Title: Cep57l1 (Centrosomal protein CEP57L1), Mus musculus

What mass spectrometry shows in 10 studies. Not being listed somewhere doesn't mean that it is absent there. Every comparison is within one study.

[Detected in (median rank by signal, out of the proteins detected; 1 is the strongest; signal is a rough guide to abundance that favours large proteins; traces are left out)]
• urine | rank 220 of 1300 (2 studies, 52 to 390)
• MII oocytes | rank 2100 of 5200 (2 studies, 1900 to 2300)
• late 1-cell embryo | rank 2300 of 5200 (2 studies, 1900 to 2700)
• NIH-3T3 cells | rank 3000 of 5700 (1 study)
• embryonic stem cells | rank 5300 of 7700 (2 studies, 5000 to 5600)

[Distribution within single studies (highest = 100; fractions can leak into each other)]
• MII oocytes 100, late 1-cell embryo 82, late 2-cell embryo 41, 4-cell embryo 33, down to 8-cell embryo 16

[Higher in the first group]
• CD3/CD28 stimulation for 48 h vs not stimulated, Foxk1 knockout [CD8+ T cells from wild-type mice]: 1.8x (n=4)

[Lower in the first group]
• 8-cell embryo vs 4-cell embryo [mouse oocytes and preimplantation embryos]: 2x (n=3)
• 72 h of epiblast-like cell induction vs untreated [mouse embryonic stem cells (E14TG2a) differentiated towards epiblast-like cells]: 2.2x (n=4)
• late 2-cell embryo vs late 1-cell embryo [mouse oocytes and preimplantation embryos]: 2x (n=3)
• proximal tubule megalin deletion vs Cre-negative control, before cardiac arrest and CPR [24 h urine collections from adult LRP2(fl/fl);apoE-Cre mice]: 3.4x (n=2)

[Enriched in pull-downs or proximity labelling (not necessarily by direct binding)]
• Homer1 intrabody-TurboID vs control TurboID [biotinylated proteins captured from hippocampal CA1 pyramidal neurons of mice]: quantified only in Homer1-TurboID (n=4)